## Homo sapiens Fanconi anemia group A protein (FANCA) [O15360]

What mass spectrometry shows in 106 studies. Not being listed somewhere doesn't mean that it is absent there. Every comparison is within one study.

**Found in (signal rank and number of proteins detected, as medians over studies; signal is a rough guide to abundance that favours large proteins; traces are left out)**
iPSC-derived neural stem cells (Homo sapiens with Zika virus)	rank 700 of 1500 (1 study)
decidua	rank 870 of 1900 (1 study)
D283 Med cells	rank 3600 of 9600 (1 study)
OVCAR-8 cells	rank 3200 of 6600 (1 study)
HT-29 cells	rank 3800 of 7500 (1 study)
RCC4 cells	rank 3500 of 6300 (1 study)
MIA PaCa-2 cells	rank 4000 of 7800 (2 studies, 3000 to 4900)
H1299 cells	rank 3500 of 5900 (2 studies, 2200 to 4800)
K562 cells	rank 3900 of 6600 (2 studies, 3400 to 4300)
HEK293T cells	rank 4400 of 8100 (7 studies, 1800 to 6700)
MDA-MB-231-LM2 cells	rank 3800 of 5600 (1 study)
1321N1 cells	rank 5600 of 11000 (1 study)
LNCaP cells	rank 5100 of 8800 (1 study)
PC-3 cells	rank 5200 of 9000 (1 study)
HCT116 cells	rank 4600 of 7000 (8 studies, middle half 4300 to 5000)
PANC-1 cells	rank 5000 of 8400 (1 study)
induced pluripotent stem cells	rank 5200 of 8800 (2 studies, 4400 to 6000)
HMC3 cells	rank 5000 of 8200 (1 study)
GSC456 glioblastoma stem cells	rank 4700 of 7000 (1 study)
SaOS-2 cells	rank 4800 of 7000 (1 study)
HEK293 cells	rank 4900 of 7500 (11 studies, middle half 4500 to 5600)
MDA-MB-231 cells	rank 5000 of 7600 (2 studies, 3600 to 6500)
NCI-H660 cells	rank 5600 of 9500 (1 study)
A549 cells	rank 5300 of 8100 (3 studies, 2100 to 6300)
MCF7 cells	rank 5200 of 8000 (2 studies, 4700 to 5800)
embryoid bodies	rank 5700 of 9500 (1 study)
OCI-Ly1 cells	rank 5300 of 7900 (1 study)
SEM cells	rank 5400 of 8100 (1 study)
U2OS cells	rank 5800 of 9300 (2 studies, 5000 to 6600)
LS1034 cells	rank 5400 of 7900 (1 study)
Huh7 cells	rank 6300 of 10000 (2 studies, 6200 to 6400)
Mast97 cells	rank 5800 of 8700 (1 study)
A375 cells	rank 6000 of 9000 (1 study)
MAST109 cells	rank 5900 of 8700 (1 study)
A549 cells (Homo sapiens with Influenza A virus)	rank 5900 of 8600 (1 study)
SH-SY5Y cells	rank 6000 of 8700 (1 study)
T-REx-293 cells	rank 6100 of 8900 (1 study)
Merkel cell carcinoma xenograft tumor (Homo sapiens with Mus musculus)	rank 6700 of 11000 (1 study)
LS180 cells	rank 6900 of 11000 (1 study)
prostate cancer cells	rank 6600 of 9600 (1 study)

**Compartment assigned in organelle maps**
cytosol	NCI-H727 cells, HEK293 cells
cytosol, including cytoskeleton	HCC827 cells

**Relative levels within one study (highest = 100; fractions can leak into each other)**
MCF7 cells 100, SUM149PT cells 83, CAL-51 cells 81, HCC38 cells 80, down to MDA-MB-157 cells 49

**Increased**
HBO1 overexpression vs empty vector [human HEK293T cells]: quantified only in HBO1 overexpression (n=3)
H1N1 (MOI 5, 48 h) vs mock infection [human iPSC-derived (KOLF2.1J) neurons differentiated for 21 days]: 3.3-fold (n=3)
pitavastatin plus GGPP vs pitavastatin alone, in BRAF-inhibitor resistant cells [human K029A melanoma cells]: 1.3-fold (n=3)
large cell neuroendocrine carcinoma vs adenocarcinoma [early-stage non-small cell lung cancer tumours]: 2.1-fold (n=10)

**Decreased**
riboflavin-deficient vs 1 µM riboflavin medium, 144 h [human A375 melanoma cells]: 2.3-fold (n=5)
cisplatin vs dimethylformamide vehicle [human A549 lung carcinoma cells]: 2.7-fold (n=5)
20 µM E2 vs untreated [human BT474 breast cancer cells]: 2.5-fold (n=4)
covalent PIN1 inhibitor CL41 vs DMSO [cultured human cells]: 2.1-fold (n=2)
covalent PIN1 inhibitor CL71 vs DMSO [cultured human cells]: 1.8-fold (n=2)
covalent PIN1 inhibitor CL74 vs DMSO [cultured human cells]: 1.3-fold (n=2)
Torin plus ATR inhibitor vs Torin alone [cultured human cells (FamB set)]: 1.3-fold (n=4)
14 days of differentiation (PBS) vs undifferentiated [human neural stem cells differentiated in culture for 14 days vs human neural stem cells in culture]: quantified only in undifferentiated (n=3)
embryoid body differentiation vs undifferentiated stem cells [embryoid bodies differentiated from human HS980 embryonic stem cells vs human HS980 embryonic stem cells]: 1.4-fold (n=3)
5 µM FRB56 vs untreated [patient-derived GNS166 glioma stem cells cultured as adherent neural stem cell cultures]: 2.8-fold (n=4)
YRDC knockdown vs control knockdown, both in high threonine medium [human GSC456 glioblastoma stem cells]: 1.5-fold (n=4)
gefitinib-resistant HCC827/GR vs parental HCC827 [human HCC827 lung adenocarcinoma cells]: 3.3-fold (n=3)
CB039 (24 h) vs DMSO [human HCT-116 colon cancer cells]: 2.7-fold (n=4)
CB093 (24 h) vs DMSO [human HCT-116 colon cancer cells]: 1.9-fold (n=4)
auxin-induced UPF1 depletion (24 h) vs DMSO [human HCT116 cells with auxin-inducible degron-tagged UPF1]: 1.6-fold (n=4)
indisulam (24 h) vs DMSO [human HCT116 cells]: 2.1-fold (n=6)
COX6B1 knockout vs wild type [human HEK293 cells]: quantified only in Wild type (n=3)
hypoxia (1% O2, 1 week) vs normoxia (21% O2) [human HEK293 wild-type cells]: 3.7-fold (n=3)
chronic heat stress 39 °C for 1 day vs 37 °C, wild type [human HEK293T cells]: 1.6-fold (n=3)
chronic heat stress 39 °C for 1 day vs 37 °C, Hsp90α knockout [human HEK293T cells]: 2.7-fold (n=3)
chronic heat stress 39 °C for 1 day vs 37 °C, Hsp90β knockout [human HEK293T cells]: 3-fold (n=3)
DMAC1 knockout vs wild type [human HEK293T cells]: 2.4-fold (n=3)
NDUFB10 knockout vs wild type [human HEK293T cells]: 1.7-fold (n=3)
MG132 vs DMSO in complete medium [human HEK293T cells]: 2.7-fold (n=4)
Torin2 (24 h) vs DMSO [human HMC3 microglial cells]: 1.7-fold (n=3)
PHD2 and GSTP1 double knockout vs control [human HT29 colorectal cancer cells]: 3.2-fold (n=3)
10 µM DUBTAC A1 (48 h) vs DMSO [human Huh7 cells]: 1.9-fold (n=3)
replicative senescent vs proliferative [NP-40-insoluble fraction of human IMR90 lung fibroblasts]: 3.5-fold (n=4)
replicative senescent vs proliferative, both ATP-supplemented [NP-40-insoluble fraction of human IMR90 lung fibroblasts]: 3.8-fold (n=4)
DMAG-17 (3 days) vs untreated [proliferative early-passage human IMR90 lung fibroblasts]: quantified only in untreated (n=3)
replicative senescence vs proliferative, both treated with 8 uM Bortezomib for 4 h [human IMR90 lung fibroblasts]: 1.5-fold (n=4)
induced hepatocytes vs iPSCs, both control [induced hepatocytes differentiated from human iPSCs in culture vs human induced pluripotent stem cells]: quantified only in iPSC control (n=5)
day 10 vs day 0 of neuronal differentiation [H9 human embryonic stem cells differentiating into induced neurons by NGN2 induction]: 1.4-fold (n=2)
day 12 vs day 0 of neuronal differentiation [H9 human embryonic stem cells differentiating into induced neurons by NGN2 induction]: 1.5-fold (n=2)
day 7 of neuronal induction vs undifferentiated iPSCs [human iPSC-derived cells carrying doxycycline-inducible NGN2, cultured feeder-free]: quantified only in iPSC (n=3)
day 14 of neuronal induction vs undifferentiated iPSCs [human iPSC-derived cells carrying doxycycline-inducible NGN2, cultured feeder-free]: quantified only in iPSC (n=3)
iPSC-derived endothelial cells (day 21) vs undifferentiated iPSCs [human iPSC-derived endothelial cells vs human induced pluripotent stem cells]: quantified only in iPSC (n=3)
day 17 of differentiation vs day 0 [human induced pluripotent stem cells differentiated into keratinocytes in culture]: 3.4-fold (n=5)
day 4 of differentiation vs day 0 iPSCs [human Ff-I01 iPSCs differentiated into hepatocyte-like cells in 2D culture]: 2.2-fold (n=2)
day 7 of differentiation vs day 0 iPSCs [human Ff-I01 iPSCs differentiated into hepatocyte-like cells in 2D culture]: 2.5-fold (n=3)
day 9 of differentiation vs day 0 iPSCs [human Ff-I01 iPSCs differentiated into hepatocyte-like cells in 2D culture]: 2.1-fold (n=3)
day 11 of differentiation vs day 0 iPSCs [human Ff-I01 iPSCs differentiated into hepatocyte-like cells in 2D culture]: 2.4-fold (n=3); this study has 3 more such comparisons
chronic BRAF-inhibitor resistant vs parental, both DMSO-treated [human K029A melanoma cells]: 1.8-fold (n=3)
compound T (48 h) vs DMSO [human LNCaP cells]: 6.9-fold (n=3)
tamoxifen-resistant (TAMR) vs parental, both serum-starved and unstimulated [human MCF7 breast cancer cells]: 2.4-fold (n=3)
palbociclib (7 days) vs DMSO, in serum-containing medium [human MDA-MB-231 breast cancer cells]: 2.2-fold (n=2)
palbociclib (7 days) vs DMSO, serum-free medium for the last 24 h [human MDA-MB-231 breast cancer cells]: 2.2-fold (n=3)
palbociclib (24 h) vs DMSO [human MM.1S multiple myeloma cells]: 1.4-fold (n=2)
YKL-06-102 (24 h) vs DMSO [human MM.1S multiple myeloma cells]: 1.3-fold (n=2)
RMC-7977 (168 h) vs DMSO [human PANC-1 pancreatic cancer cells]: 2.2-fold (n=3)
5 uM brequinar (24 h) vs DMSO [human PaTu-8988T pancreatic cancer cells]: 1.3-fold (n=3)
compound T (48 h) vs DMSO [human PC3 cells]: quantified only in PC3 DMSO (n=3)
differentiation for 10 days vs undifferentiated, wild type [human SH-SY5Y neuroblastoma cells]: quantified only in WT undifferentiated (n=3)
hypoxia vs normoxia, both at pH 6.4 [human SW1222 colorectal cancer cells]: 2.9-fold (n=3)
acidic pH 6.4 vs pH 7.4, both in hypoxia [human SW1222 colorectal cancer cells]: 2.5-fold (n=3)
EL133 vs DMSO [human U2OS cells]: 3.4-fold (n=4)
Bardoxolone vs DMSO [human U2OS cells]: 3.2-fold (n=4)
100 mM ethanol for 48 h vs untreated [human VL-17A cells (HepG2 derivative overexpressing alcohol dehydrogenase and CYP2E1)]: 2.1-fold (n=5)

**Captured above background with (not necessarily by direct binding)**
FLAG-SPSB1 pull-down vs empty vector pull-down [anti-FLAG pull-downs from human 293FT cells]: quantified only in SPSB1 bait (n=4)
E273T envelope pull-down vs control pull-down [anti-FLAG pull-downs from human HaCaT keratinocytes expressing FLAG-tagged dengue virus envelope protein]: quantified only in HaCaT E273T (n=3)
SH-SZT2 pull-down (starved) vs SH-GFP pull-down [anti-Strep pull-downs from human HEK293 Flp-In T-REx cells inducibly expressing SH-tagged bait]: quantified only in SZT2 starved (n=6)
Strep-tagged ubiquitin pull-down vs empty beads [Strep-Tactin pull-downs from human HEK293T whole cell extract]: quantified only in Ub wild type (n=3)
FLAG-USP19 pull-down vs FLAG-MXRA8 pull-down [anti-FLAG pull-downs from human HEK293T cells]: 2.4-fold (n=4)
wild-type envelope pull-down vs control pull-down [anti-FLAG pull-downs from human Huh7 cells expressing FLAG-tagged dengue virus envelope protein]: quantified only in Huh7 WT E (n=3)
E273T envelope pull-down vs control pull-down [anti-FLAG pull-downs from human Huh7 cells expressing FLAG-tagged dengue virus envelope protein]: quantified only in Huh7 E273T (n=3)
EV RNA-tagged pull-down vs control, 3 h co-incubation [RNA-binding protein pull-downs from human Jurkat T cells co-incubated with EVs from RBE cells]: quantified only in EV RNA 3 h (n=3)
EV RNA-tagged pull-down vs control, 5 h co-incubation [RNA-binding protein pull-downs from human Jurkat T cells co-incubated with EVs from RBE cells]: quantified only in EV RNA 5 h (n=3)
EZH2 ProtA-TurboID vs IgG control, after DMSO [human NCI-H69 small cell lung cancer cells]: 2.1-fold (n=3)

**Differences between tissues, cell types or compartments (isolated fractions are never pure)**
nuclear fraction vs cytoplasmic fraction [Homo sapiens HEK293F cells]: 2-fold higher (n=4)

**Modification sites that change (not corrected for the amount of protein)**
S1449 phosphorylation (O15360): vvDD-IL2 vaccinia virus infection vs mock [human PANC-1 pancreatic carcinoma cells]: 1.3-fold higher (n=4)
S1449 phosphorylation (O15360): DYRK1A(WT)-SFB overexpression vs parental [human RPE-1 retinal pigment epithelial cells]: 7.1-fold lower (n=4)
S1449 phosphorylation (O15360): kinase-dead DYRK1A(K188R)-SFB vs wild-type DYRK1A-SFB overexpression [human RPE-1 retinal pigment epithelial cells]: 4.8-fold higher (n=4)